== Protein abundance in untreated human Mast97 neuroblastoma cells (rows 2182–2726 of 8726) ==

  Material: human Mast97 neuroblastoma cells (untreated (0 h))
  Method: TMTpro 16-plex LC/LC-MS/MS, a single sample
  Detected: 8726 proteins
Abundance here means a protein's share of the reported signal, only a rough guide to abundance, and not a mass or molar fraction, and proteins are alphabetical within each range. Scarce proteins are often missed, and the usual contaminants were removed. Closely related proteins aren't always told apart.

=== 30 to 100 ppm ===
A0A142I7X2 (NUP98/PHF23 fusion 2 protein); A0A1W2PRB8 (Cofactor required for Sp1 transcriptional activation subunit 6); A0A494C100 (DNA helicase); A5Y5A3 (PC1/MRPS28 fusion protein); AACS (Acetoacetyl-CoA synthetase); AASDHPPT (L-aminoadipate-semialdehyde dehydrogenase-phosphopantetheinyl transferase); ABCF2 (ATP-binding cassette sub-family F member 2); ABCF3 (ATP-binding cassette sub-family F member 3).
ABHD12 (Lysophosphatidylserine lipase ABHD12); ABHD16A (Phosphatidylserine lipase ABHD16A); ABI1 (Abl interactor 1); ABI1_27149782_472aa; ACACB (Acetyl-CoA carboxylase 2); ACAD9 (Complex I assembly factor ACAD9, mitochondrial); ACO1 (Cytoplasmic aconitate hydratase); ACTR3B (Actin-related protein 3B).
AGK (Acylglycerol kinase, mitochondrial); AGPAT3 (1-acyl-sn-glycerol-3-phosphate acyltransferase gamma); AHCTF1 (Protein ELYS); AHCYL2 (Adenosylhomocysteinase 3); AIP (AH receptor-interacting protein); AKAP1 (A-kinase anchor protein 1, mitochondrial); AKT1 (RAC-alpha serine/threonine-protein kinase); ALDH9A1 (4-trimethylaminobutyraldehyde dehydrogenase).
ALKBH5 (RNA demethylase ALKBH5); ANAPC7 (Anaphase-promoting complex subunit 7); ANKFY1 (Rabankyrin-5); ANTXR2 (Anthrax toxin receptor 2); ANXA11 (Annexin A11); ANXA4 (Annexin A4); AP1S2 (AP-1 complex subunit sigma-2); APP (Amyloid-beta precursor protein).
APRT (Adenine phosphoribosyltransferase); ARB2A (Cotranscriptional regulator ARB2A); ARFGAP1 (ADP-ribosylation factor GTPase-activating protein 1); ARFGEF1 (Brefeldin A-inhibited guanine nucleotide-exchange protein 1); ARHGAP42 (Rho GTPase-activating protein 42); ARHGEF1 (Rho guanine nucleotide exchange factor 1); ARHGEF40 (Rho guanine nucleotide exchange factor 40); ARID1B (AT-rich interactive domain-containing protein 1B).
ARID4B (AT-rich interactive domain-containing protein 4B); ASAH1 (Acid ceramidase); ATAD2 (ATPase family AAA domain-containing protein 2); ATAT1 (Alpha-tubulin N-acetyltransferase 1); ATP11A (Phospholipid-transporting ATPase IH); ATP11C (Phospholipid-transporting ATPase IG); ATP13A1 (Endoplasmic reticulum transmembrane helix translocase); ATP5MG (ATP synthase F(0) complex subunit g, mitochondrial).
ATP6AP1 (V-type proton ATPase subunit S1); ATP6V1D (V-type proton ATPase subunit D); ATP6V1G1 (V-type proton ATPase subunit G 1); ATXN10 (Ataxin-10); B3KUZ6 (cDNA FLJ40980 fis, clone UTERU2014464, highly similar to ACID CERAMIDASE); B3KWV6 (Cytoplasmic FMR1-interacting protein); B4DXB9 (Seryl-tRNA synthetase); B4DZE5 (DNA-directed RNA polymerase).
B4E1U3 (cDNA FLJ52216, highly similar to Actin-like protein 3); B7Z6H4 (DNA-directed RNA polymerase subunit); B7Z6M0 (Peptidylprolyl isomerase); B7Z977 (cDNA FLJ55568, highly similar to Rho/Rac guanine nucleotide exchange factor 2); BAG5 (BAG family molecular chaperone regulator 5); BAZ2A (Bromodomain adjacent to zinc finger domain protein 2A); BBX (HMG box transcription factor BBX); BCAS2 (Pre-mRNA-splicing factor SPF27).
BCKDHA (2-oxoisovalerate dehydrogenase subunit alpha, mitochondrial); BICD2 (Protein bicaudal D homolog 2); BIN1 (Myc box-dependent-interacting protein 1); BIRC6 (Dual E2 ubiquitin-conjugating enzyme/E3 ubiquitin-protein ligase BIRC6); BLMH (Bleomycin hydrolase); BMPR2 (Bone morphogenetic protein receptor type-2); BRAF (Serine/threonine-protein kinase B-raf); BRK1 (Protein BRICK1).
BTAF1 (TATA-binding protein-associated factor 172); C11orf98 (Uncharacterized protein C11orf98); CAMK2G (Calcium/calmodulin-dependent protein kinase type II subunit gamma); CASC3 (Protein CASC3); CASK (Peripheral plasma membrane protein CASK); CCDC168 (Leucine-rich repeat transmembrane protein CCDC168); CCDC18 (Coiled-coil domain-containing protein 18); CCDC47 (PAT complex subunit CCDC47).
CCDC88C (Protein Daple); CCDC91 (Coiled-coil domain-containing protein 91); CD2BP2 (CD2 antigen cytoplasmic tail-binding protein 2); CDC40 (Pre-mRNA-processing factor 17); CDK12 (Cyclin-dependent kinase 12); CDK13 (Cyclin-dependent kinase 13); CDK5RAP1 (Mitochondrial tRNA methylthiotransferase CDK5RAP1); CDK5RAP3 (CDK5 regulatory subunit-associated protein 3).
CDK9 (Cyclin-dependent kinase 9); CELF2 (CUGBP Elav-like family member 2); CEP44 (Centrosomal protein of 44 kDa); CFDP1 (Craniofacial development protein 1); CHD8 (Chromodomain-helicase-DNA-binding protein 8); CHMP4A (Charged multivesicular body protein 4a); CHMP6 (Charged multivesicular body protein 6); CHMP7 (Charged multivesicular body protein 7).
CHP1 (Calcineurin B homologous protein 1); CLPP (ATP-dependent Clp protease proteolytic subunit, mitochondrial); CMSS1 (Protein CMSS1); CMTR1 (Cap-specific mRNA (nucleoside-2'-O-)-methyltransferase 1); CNOT9 (CCR4-NOT transcription complex subunit 9); COG5 (Conserved oligomeric Golgi complex subunit 5); COL22A1 (Collagen alpha-1(XXII) chain); CORO7 (Coronin-7).
CPS1 (Carbamoyl-phosphate synthase [ammonia], mitochondrial); CPSF2 (Cleavage and polyadenylation specificity factor subunit 2); CRACD (Capping protein-inhibiting regulator of actin dynamics); CROCC (Rootletin); CRYZL1 (Quinone oxidoreductase-like protein 1); CSNK2A2 (Casein kinase II subunit alpha'); CSTB (Cystatin-B); CSTF1 (Cleavage stimulation factor subunit 1).
CSTF2T (Cleavage stimulation factor subunit 2 tau variant); CTAGE6 (cTAGE family member 6); CTSD (Cathepsin D); CTTNBP2NL (CTTNBP2 N-terminal-like protein); CUL4A (Cullin-4A); CXADR (Coxsackievirus and adenovirus receptor); CYB5R1 (NADH-cytochrome b5 reductase 1); CYC1 (Cytochrome c1, heme protein, mitochondrial).
CYFIP1 (Cytoplasmic FMR1-interacting protein 1); CYP4X1 (Cytochrome P450 4X1); CYP51A1 (Lanosterol 14-alpha demethylase); DACH1 (Dachshund homolog 1); DAP3 (Small ribosomal subunit protein mS29); DBR1 (Lariat debranching enzyme); DCAF1 (DDB1- and CUL4-associated factor 1); DCAF13 (DDB1- and CUL4-associated factor 13).
DDA1 (DET1- and DDB1-associated protein 1); DDAH1 (N(G),N(G)-dimethylarginine dimethylaminohydrolase 1); DDHD2 (Triacylglycerol hydrolase DDHD2); DDX52 (Probable ATP-dependent RNA helicase DDX52); DDX56 (Probable ATP-dependent RNA helicase DDX56); DECR1 (2,4-dienoyl-CoA reductase [(3E)-enoyl-CoA-producing], mitochondrial); DHPS (Deoxyhypusine synthase); DHX36 (ATP-dependent DNA/RNA helicase DHX36).
DHX8 (ATP-dependent RNA helicase DHX8); DIMT1 (Dimethyladenosine transferase); DIP2B (Disco-interacting protein 2 homolog B); DNAJA3 (DnaJ homolog subfamily A member 3, mitochondrial); DNAJB5 (DnaJ homolog subfamily B member 5); DOCK11 (Dedicator of cytokinesis protein 11); DPF2 (Zinc finger protein ubi-d4); DYNLRB1 (Dynein light chain roadblock-type 1).
E9PCH4 (Rap guanine nucleotide exchange factor 6); E9PSI1 (Transmembrane 9 superfamily member); EBF3 (Transcription factor COE3); EFCAB6 (EF-hand calcium-binding domain-containing protein 6); EIF1AY (Eukaryotic translation initiation factor 1A, Y-chromosomal); EIF2B1 (Translation initiation factor eIF2B subunit alpha); EIF2B4 (Translation initiation factor eIF2B subunit delta); EIF2D (Eukaryotic translation initiation factor 2D).
EIF4ENIF1 (Eukaryotic translation initiation factor 4E transporter); ELP1 (Elongator complex protein 1); ELP3 (Elongator complex protein 3); ENDOG (Endonuclease G, mitochondrial); ERAL1 (GTPase Era, mitochondrial); ERBIN (Erbin); ERGIC1 (Endoplasmic reticulum-Golgi intermediate compartment protein 1); ERLIN1 (Erlin-1).
ESF1 (ESF1 homolog); ESYT1 (Extended synaptotagmin-1); EXOC3 (Exocyst complex component 3); EXOC6 (Exocyst complex component 6); EXOC8 (Exocyst complex component 8); EXOSC1 (Exosome complex component CSL4); FAHD2A (Oxaloacetate tautomerase FAHD2A, mitochondrial); FAM21B_47894589_1238aa.
FAM91A1 (Protein FAM91A1); FKBP5 (Peptidyl-prolyl cis-trans isomerase FKBP5); FKBP8 (Peptidyl-prolyl cis-trans isomerase FKBP8); FKSG42 (Rac GTPase-activating protein 1); FMNL3 (Formin-like protein 3); FN3K (Fructosamine-3-kinase); FNBP1 (Formin-binding protein 1); FRMD4A (FERM domain-containing protein 4A).
GARIN5B (Golgi-associated RAB2 interactor protein 5B); GCC2 (GRIP and coiled-coil domain-containing protein 2); GCLC (Glutamate--cysteine ligase catalytic subunit); GEMIN5 (Gem-associated protein 5); GIT1 (ARF GTPase-activating protein GIT1); GK (Glycerol kinase); GK5 (Glycerol kinase 5); GLRX (Glutaredoxin-1).
GMPR2 (GMP reductase 2); GNA13 (Guanine nucleotide-binding protein subunit alpha-13); GNL1 (Guanine nucleotide-binding protein-like 1); GNPAT (Dihydroxyacetone phosphate acyltransferase); GOLGA2 (Golgin subfamily A member 2); GOLGA4 (Golgin subfamily A member 4); GOLPH3 (Golgi phosphoprotein 3); GPATCH4 (G patch domain-containing protein 4).
GPHN (Gephyrin); GPX4 (Phospholipid hydroperoxide glutathione peroxidase GPX4); GRK2 (Beta-adrenergic receptor kinase 1); GSE1 (Genetic suppressor element 1); GSR (Glutathione reductase, mitochondrial); GSTM1 (Glutathione S-transferase Mu 1); GSTM4 (Glutathione S-transferase Mu 4); GTF2F1 (General transcription factor IIF subunit 1).
GTF2F2 (General transcription factor IIF subunit 2); GTF3C2 (General transcription factor 3C polypeptide 2); GTPBP1 (GTP-binding protein 1); HAND2 (Heart- and neural crest derivatives-expressed protein 2); HAUS2 (HAUS augmin-like complex subunit 2); HBS1L (HBS1-like protein); HEATR5A (HEAT repeat-containing protein 5A); HELZ (Probable helicase with zinc finger domain).
HIP1R (Huntingtin-interacting protein 1-related protein); HMBS (Porphobilinogen deaminase); HMG20A (High mobility group protein 20A); HMG20B (SWI/SNF-related matrix-associated actin-dependent regulator of chromatin subfamily E member 1-related); HMGN3 (High mobility group nucleosome-binding domain-containing protein 3); HMGN4 (High mobility group nucleosome-binding domain-containing protein 4); HOOK3 (Protein Hook homolog 3); HSD17B12 (Very-long-chain 3-oxoacyl-CoA reductase).
HSDL2 (Hydroxysteroid dehydrogenase-like protein 2); HSPA14 (Heat shock 70 kDa protein 14); HSPBP1 (Hsp70-binding protein 1); HYPK (Huntingtin-interacting protein K); I1SRC5 (UBE2L3/KRAS fusion protein); IFT81 (Intraflagellar transport protein 81 homolog); IGF2R (Cation-independent mannose-6-phosphate receptor); IKBKG (NF-kappa-B essential modulator).
INF2 (Inverted formin-2); INTS11 (Integrator complex subunit 11); INTS3 (Integrator complex subunit 3); ITGA1 (Integrin alpha-1); ITPA (Inosine triphosphate pyrophosphatase); ITPR3 (Inositol 1,4,5-trisphosphate-gated calcium channel ITPR3); IWS1 (Protein IWS1 homolog); KANK3 (KN motif and ankyrin repeat domain-containing protein 3).
KDM3B (Lysine-specific demethylase 3B); KIAA1033 (KIAA1033 protein); KIF15 (Kinesin-like protein KIF15); KIF22 (Kinesin-like protein KIF22); KIF23 (Kinesin-like protein KIF23); KIF3C (Kinesin-like protein KIF3C); KIF4A (Chromosome-associated kinesin KIF4A); KNTC1 (Kinetochore-associated protein 1).
LAMB1 (Laminin subunit beta-1); LAMTOR3 (Ragulator complex protein LAMTOR3); LARP4B (La-related protein 4B); LIMCH1 (LIM and calponin homology domains-containing protein 1); LIMS1 (LIM and senescent cell antigen-like-containing domain protein 1); LMAN2 (Vesicular integral-membrane protein VIP36); LOC127814297 (RNA-binding protein 27); LRRC42 (Leucine-rich repeat-containing protein 42).
LSM4 (U6 snRNA-associated Sm-like protein LSm4); LYPLA1 (Acyl-protein thioesterase 1); MAB21L1 (Putative nucleotidyltransferase MAB21L1); MAB21L2 (Protein mab-21-like 2); MAGI1 (Membrane-associated guanylate kinase, WW and PDZ domain-containing protein 1); MAN1A1 (Mannosyl-oligosaccharide 1,2-alpha-mannosidase IA); MANF (Mesencephalic astrocyte-derived neurotrophic factor); MAP4K5 (Mitogen-activated protein kinase kinase kinase kinase 5).
MAP7D2 (MAP7 domain-containing protein 2); MAPK4 (Mitogen-activated protein kinase 4); MAPKAPK3 (MAP kinase-activated protein kinase 3); MAX (Protein max); MBD2 (Methyl-CpG-binding domain protein 2); MCAT (Malonyl-CoA-acyl carrier protein transacylase, mitochondrial); MCCC2 (Methylcrotonoyl-CoA carboxylase beta chain, mitochondrial); MCM8 (DNA helicase MCM8).
ME3 (NADP-dependent malic enzyme, mitochondrial); MED1 (Mediator of RNA polymerase II transcription subunit 1); MGA (MAX gene-associated protein); MIA2 (Melanoma inhibitory activity protein 2); MLLT11 (Protein AF1q); MMUT (Methylmalonyl-CoA mutase, mitochondrial); MRM3 (rRNA methyltransferase 3, mitochondrial); MRPL1 (Large ribosomal subunit protein uL1m).
MRPL14 (Large ribosomal subunit protein uL14m); MRPL15 (Large ribosomal subunit protein uL15m); MRPL16 (Large ribosomal subunit protein uL16m); MRPL27 (Large ribosomal subunit protein bL27m); MRPL38 (Large ribosomal subunit protein mL38); MRPL39 (Large ribosomal subunit protein mL39); MRPL45 (Large ribosomal subunit protein mL45); MRPS18A (Large ribosomal subunit protein mL66).
MRPS26 (Small ribosomal subunit protein mS26); MRPS6 (Small ribosomal subunit protein bS6m); MRRF (Ribosome-recycling factor, mitochondrial); MRTO4 (mRNA turnover protein 4 homolog); MSTO1 (Protein misato homolog 1); MTG1 (Mitochondrial ribosome-associated GTPase 1); MTOR (Serine/threonine-protein kinase mTOR); MVD (Diphosphomevalonate decarboxylase).
MYDGF (Myeloid-derived growth factor); MYO18A (Unconventional myosin-XVIIIa); NAPA (Alpha-soluble NSF attachment protein); NAPB (Beta-soluble NSF attachment protein); NBN (Nibrin); NCAPD3 (Condensin-2 complex subunit D3); NCAPG (Condensin complex subunit 3); NCAPG2 (Condensin-2 complex subunit G2).
NDE1 (Nuclear distribution protein nudE homolog 1); NDUFAF4 (NADH dehydrogenase [ubiquinone] 1 alpha subcomplex assembly factor 4); NDUFS6 (NADH dehydrogenase [ubiquinone] iron-sulfur protein 6, mitochondrial); NFYC (Nuclear transcription factor Y subunit gamma); NHSL2 (NHS-like protein 2); NIP7 (60S ribosome subunit biogenesis protein NIP7 homolog); NIPBL (Nipped-B-like protein); NME3 (Nucleoside diphosphate kinase 3).
NOC3L (Nucleolar complex protein 3 homolog); NOL6 (Nucleolar protein 6); NR2F1 (COUP transcription factor 1); NR2F2 (COUP transcription factor 2); NRIP1 (Nuclear receptor-interacting protein 1); NRP2 (Neuropilin-2); NSMCE3 (Non-structural maintenance of chromosomes element 3 homolog); NT5DC1 (5'-nucleotidase domain-containing protein 1).
NTPCR (Cancer-related nucleoside-triphosphatase); NUDCD3 (NudC domain-containing protein 3); NUDT10 (Diphosphoinositol polyphosphate phosphohydrolase 3-alpha); NUDT11 (Diphosphoinositol polyphosphate phosphohydrolase 3-beta); NUFIP2 (FMR1-interacting protein NUFIP2); NUMBL (Numb-like protein); NUP107 (Nuclear pore complex protein Nup107); NUP155 (Nuclear pore complex protein Nup155).
NUP160 (Nuclear pore complex protein Nup160); NUP205 (Nuclear pore complex protein Nup205); NUP43 (Nucleoporin Nup43); NUP50 (Nuclear pore complex protein Nup50); NUP88 (Nuclear pore complex protein Nup88); NVL (Nuclear valosin-containing protein-like); NXF1 (Nuclear RNA export factor 1); OSBPL8 (Oxysterol-binding protein-related protein 8).
P3H1 (Prolyl 3-hydroxylase 1); PAAF1 (Proteasomal ATPase-associated factor 1); PACS1 (Phosphofurin acidic cluster sorting protein 1); PAK1IP1 (p21-activated protein kinase-interacting protein 1); PALLD (Palladin); PARN (Poly(A)-specific ribonuclease PARN); PCK2 (Phosphoenolpyruvate carboxykinase [GTP], mitochondrial); PCM1 (Pericentriolar material 1 protein).
PCYT1A (Choline-phosphate cytidylyltransferase A); PCYT2 (Ethanolamine-phosphate cytidylyltransferase); PDAP1 (28 kDa heat- and acid-stable phosphoprotein); PDCD10 (Programmed cell death protein 10); PDK1 ([Pyruvate dehydrogenase (acetyl-transferring)] kinase isozyme 1, mitochondrial); PDLIM5 (PDZ and LIM domain protein 5); PFKL (ATP-dependent 6-phosphofructokinase, liver type); PFKP (ATP-dependent 6-phosphofructokinase, platelet type).
PFN2 (Profilin-2); PGAM4 (Probable phosphoglycerate mutase 4); PGM2 (Phosphopentomutase); PHAX (Phosphorylated adapter RNA export protein); PHC2 (Polyhomeotic-like protein 2); PHIP (PH-interacting protein); PHRF1 (PHD and RING finger domain-containing protein 1); PI4K2A (Phosphatidylinositol 4-kinase type 2-alpha).
PICALM (Phosphatidylinositol-binding clathrin assembly protein); PINX1 (PIN2/TERF1-interacting telomerase inhibitor 1); PIPSL (Putative PIP5K1A and PSMD4-like protein); PLEKHO1 (Pleckstrin homology domain-containing family O member 1); PLS3 (Plastin-3); PM20D2 (Xaa-Arg dipeptidase); PODXL2 (Podocalyxin-like protein 2); POLD3 (DNA polymerase delta subunit 3).
POLR3D (DNA-directed RNA polymerase III subunit RPC4); POLRMT (DNA-directed RNA polymerase, mitochondrial); PPAT (Amidophosphoribosyltransferase); PPIL4 (Peptidyl-prolyl cis-trans isomerase-like 4); PPIP5K2 (Inositol hexakisphosphate and diphosphoinositol-pentakisphosphate kinase 2); PPM1L (Protein phosphatase 1L); PPP4R1 (Serine/threonine-protein phosphatase 4 regulatory subunit 1); PPP4R3A (Serine/threonine-protein phosphatase 4 regulatory subunit 3A).
PPP4R3B (Serine/threonine-protein phosphatase 4 regulatory subunit 3B); PPWD1 (Peptidylprolyl isomerase domain and WD repeat-containing protein 1); PRC1 (Protein regulator of cytokinesis 1); PRIM2 (DNA primase large subunit); PRR11 (Proline-rich protein 11); PRRC1 (Protein PRRC1); PRSS12 (Neurotrypsin); PSMB4 (Proteasome subunit beta type-4).
PSMD7 (26S proteasome non-ATPase regulatory subunit 7); PSME3 (Proteasome activator complex subunit 3); PSMG2 (Proteasome assembly chaperone 2); PTPN1 (Tyrosine-protein phosphatase non-receptor type 1); PTPN11 (Tyrosine-protein phosphatase non-receptor type 11); PTPN12 (Tyrosine-protein phosphatase non-receptor type 12); PTPN23 (Tyrosine-protein phosphatase non-receptor type 23); PUM2 (Pumilio homolog 2).
Q59EC6 (RING-type E3 ubiquitin transferase); Q5IBP5 (AKAP9-BRAF fusion protein); Q6ZP32 (cDNA FLJ26613 fis, clone MPB05565, highly similar to Serine/threonine protein phosphatase 2A, 55 kDa regulatory subunit B, alpha isoform); Q96K32 (cDNA FLJ14824 fis, clone OVARC1000771, moderately similar to RAS-RELATED PROTEIN RAB-2); QKI (KH domain-containing RNA-binding protein QKI); QSER1 (Glutamine and serine-rich protein 1); RAB21 (Ras-related protein Rab-21); RAB2A (Ras-related protein Rab-2A).
RAB2B (Ras-related protein Rab-2B); RAB33A (Ras-related protein Rab-33A); RAB3GAP2 (Rab3 GTPase-activating protein non-catalytic subunit); RABGAP1 (Rab GTPase-activating protein 1); RABL3 (Rab-like protein 3); RABL6 (Rab-like protein 6); RAP1GDS1 (Rap1 GTPase-GDP dissociation stimulator 1); RAVER1 (Ribonucleoprotein PTB-binding 1).
RBM27 (RNA-binding protein 27); RBM34 (RNA-binding protein 34); RBMS1 (RNA binding motif single stranded interacting protein 1 isoform 2); RBMX2 (RNA-binding motif protein, X-linked 2); RCC1 (Regulator of chromosome condensation); REEP3 (Receptor expression-enhancing protein 3); REXO4 (RNA exonuclease 4); RFC1 (Replication factor C subunit 1).
RFC5 (Replication factor C subunit 5); RHEB (GTP-binding protein Rheb); RIDA (2-iminobutanoate/2-iminopropanoate deaminase); RIOX1 (Ribosomal oxygenase 1); RNF2 (E3 ubiquitin-protein ligase RING2); RNF20 (E3 ubiquitin-protein ligase BRE1A); RNMT (mRNA cap guanine-N(7) methyltransferase); RNPS1 (RNA-binding protein with serine-rich domain 1).
RP2 (Protein XRP2); RPL35 (Large ribosomal subunit protein uL29); RPL36A (Large ribosomal subunit protein eL42); RPL36AL (Ribosomal protein eL42-like); RPS17 (Small ribosomal subunit protein eS17); RPS27 (Small ribosomal subunit protein eS27); RPS27L (Ribosomal protein eS27-like); RRBP1 (Ribosome-binding protein 1).
RRP15 (RRP15-like protein); RRP1B (Ribosomal RNA processing protein 1 homolog B); RTF1 (RNA polymerase-associated protein RTF1 homolog); RUFY2 (RUN and FYVE domain-containing protein 2); S100A11 (Protein S100-A11); SAMD1 (Sterile alpha motif domain-containing protein 1); SARS2 (Serine--tRNA ligase, mitochondrial); SBNO1 (Protein strawberry notch homolog 1).
SCAF8 (SR-related and CTD-associated factor 8); SCD (Stearoyl-CoA desaturase); SCFD1 (Sec1 family domain-containing protein 1); SCO1 (Protein SCO1 homolog, mitochondrial); SEC13 (Protein SEC13 homolog); SEC62 (Translocation protein SEC62); SEPHS1 (Selenide, water dikinase 1); SEPTIN4 (Septin-4).
SETD3 (Actin-histidine N-methyltransferase); SETMAR (Histone-lysine N-methyltransferase SETMAR); SFSWAP (Splicing factor, suppressor of white-apricot homolog); SFXN3 (Sideroflexin-3); SLC25A10 (Mitochondrial dicarboxylate carrier); SLC25A11 (Mitochondrial 2-oxoglutarate/malate carrier protein); SMPD4 (Sphingomyelin phosphodiesterase 4); SMS (Spermine synthase).
SNAP29 (Synaptosomal-associated protein 29); SNRPE (Small nuclear ribonucleoprotein E); SNX12 (Sorting nexin-12); SNX4 (Sorting nexin-4); SORCS1 (VPS10 domain-containing receptor SorCS1); SOX11 (Transcription factor SOX-11); SP100 (Nuclear autoantigen Sp-100); SPAG7 (Sperm-associated antigen 7).
SPECC1L (Cytospin-A); SPEN (Msx2-interacting protein); SPTBN4 (Spectrin beta chain, non-erythrocytic 4); SRBD1 (S1 RNA-binding domain-containing protein 1); SRP9 (Signal recognition particle 9 kDa protein); SRPRB (Signal recognition particle receptor subunit beta); SSBP1 (Single-stranded DNA-binding protein, mitochondrial); STK26 (Serine/threonine-protein kinase 26).
STRIP1 (Striatin-interacting protein 1); STXBP1 (Syntaxin-binding protein 1); SWAP70 (Switch-associated protein 70); SYP (Synaptophysin); TACC3 (Transforming acidic coiled-coil-containing protein 3); TAF6 (Transcription initiation factor TFIID subunit 6); TAOK1 (Serine/threonine-protein kinase TAO1); TENM2 (Teneurin-2).
THNSL1 (Threonine synthase-like 1); THOC1 (THO complex subunit 1); THYN1 (Thymocyte nuclear protein 1); TIAL1 (Nucleolysin TIAR); TIPIN (TIMELESS-interacting protein); TLK1 (Serine/threonine-protein kinase tousled-like 1); TLK2 (Serine/threonine-protein kinase tousled-like 2); TM9SF4 (Transmembrane 9 superfamily member 4).
TMEM109 (Voltage-gated monoatomic cation channel TMEM109); TMEM214 (Transmembrane protein 214); TMEM230 (Transmembrane protein 230); TMF1 (TATA element modulatory factor); TMX2 (Thioredoxin-related transmembrane protein 2); TNRC6A (Trinucleotide repeat-containing gene 6A protein); TOLLIP (Toll-interacting protein); TOMM5 (Mitochondrial import receptor subunit TOM5 homolog).
TOR1AIP1 (Torsin-1A-interacting protein 1); TPD52 (Tumor protein D52); TRIM16 (Tripartite motif-containing protein 16); TRIM27 (Zinc finger protein RFP); TRMT1 (tRNA (guanine(26)-N(2))-dimethyltransferase); TRMT61B (tRNA (adenine(58)-N(1))-methyltransferase, mitochondrial); TRUB1 (Pseudouridylate synthase TRUB1); TTC4 (Tetratricopeptide repeat protein 4).
TUBG1 (Tubulin gamma-1 chain); TUBG2 (Tubulin gamma-2 chain); TXLNA (Alpha-taxilin); UAP1 (UDP-N-acetylhexosamine pyrophosphorylase); UBA3 (NEDD8-activating enzyme E1 catalytic subunit); UBE2T (Ubiquitin-conjugating enzyme E2 T); UBE3A (Ubiquitin-protein ligase E3A); UBE3C (Ubiquitin-protein ligase E3C).
UBLCP1 (Ubiquitin-like domain-containing CTD phosphatase 1); UBR5 (E3 ubiquitin-protein ligase UBR5); uc002qjv.3 (Homo sapiens protein phosphatase 6, regulatory subunit 1 (PPP6R1), mRNA.); UHRF1 (E3 ubiquitin-protein ligase UHRF1); USP15 (Ubiquitin carboxyl-terminal hydrolase 15); USP39 (Ubiquitin carboxyl-terminal hydrolase 39); USP4 (Ubiquitin carboxyl-terminal hydrolase 4); UTP14A (U3 small nucleolar RNA-associated protein 14 homolog A).
VASP (Vasodilator-stimulated phosphoprotein); VAT1 (Synaptic vesicle membrane protein VAT-1 homolog); VPS18 (Vacuolar protein sorting-associated protein 18 homolog); VPS26A (Vacuolar protein sorting-associated protein 26A); VPS36 (Vacuolar protein-sorting-associated protein 36); VPS45 (Vacuolar protein sorting-associated protein 45); VRK1 (Serine/threonine-protein kinase VRK1); WAPL (Wings apart-like protein homolog).
WASF1 (Actin-binding protein WASF1); WASHC2A (WASH complex subunit 2A); WASHC2C (WASH complex subunit 2C); WBP11 (WW domain-binding protein 11); WDHD1 (WD repeat and HMG-box DNA-binding protein 1); WDR12 (Ribosome biogenesis protein WDR12); WDR26 (WD repeat-containing protein 26); WDR33 (pre-mRNA 3' end processing protein WDR33).
WDR44 (WD repeat-containing protein 44); WDR70 (WD repeat-containing protein 70); WFS1 (Wolframin); WNK2 (Serine/threonine-protein kinase WNK2); WTAP (Pre-mRNA-splicing regulator WTAP); YKT6 (Synaptobrevin homolog YKT6); YME1L1 (ATP-dependent zinc metalloprotease YME1L1); YTHDF1 (YTH domain-containing family protein 1).
YY1 (Transcriptional repressor protein YY1); ZC3H6 (Zinc finger CCCH domain-containing protein 6); ZC3HAV1 (Zinc finger CCCH-type antiviral protein 1); ZMAT2 (Zinc finger matrin-type protein 2); ZMYM3 (Zinc finger MYM-type protein 3); ZNF326 (DBIRD complex subunit ZNF326); ZNF512 (Zinc finger protein 512); ZNF598 (E3 ubiquitin-protein ligase ZNF598).
ZYX (Zyxin).